Drosophila melanogaster Phosphoserine aminotransferase (Psat) [Q9VAN0]

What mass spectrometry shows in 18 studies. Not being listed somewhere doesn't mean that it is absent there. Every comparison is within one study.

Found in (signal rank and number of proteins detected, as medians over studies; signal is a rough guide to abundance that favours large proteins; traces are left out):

preblastoderm embryo extract | rank 140 of 2500 (1 study)
embryo | rank 260 of 1600 (1 study)
head | rank 570 of 4600 (4 studies, 370 to 850)
prepupa | rank 870 of 6900 (1 study)
whole body | rank 710 of 3100 (3 studies, 430 to 780)
midgut | rank 590 of 1900 (2 studies, 490 to 700)
larva | rank 1100 of 5100 (2 studies, 1100 to 1200)
testis | rank 1200 of 5700 (1 study)
S2R+ cells | rank 1200 of 4200 (1 study)
S2 cells (Drosophila melanogaster with Cricket paralysis virus) | rank 700 of 1400 (1 study)
S2 cells | rank 710 of 1400 (1 study)
flight muscle | rank 1100 of 2200 (1 study)

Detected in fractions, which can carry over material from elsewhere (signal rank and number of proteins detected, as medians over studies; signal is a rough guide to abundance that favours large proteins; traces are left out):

L2-4 cells, cytoplasm | rank 440 of 3300 (1 study)
L2-4 cells, chromatin | rank 670 of 3400 (1 study)
L2-4 cells, soluble nuclear extract | rank 800 of 3800 (1 study)
L2-4 cells, membranes | rank 880 of 3900 (1 study)

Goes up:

Lsp2 knockdown vs control, in Drosophila melanogaster prepupae: 1.6× (n=6)

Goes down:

RpS3 heterozygous mutant vs wild type, in wing imaginal discs of third-instar larvae of Drosophila melanogaster: 1.8× (n=3)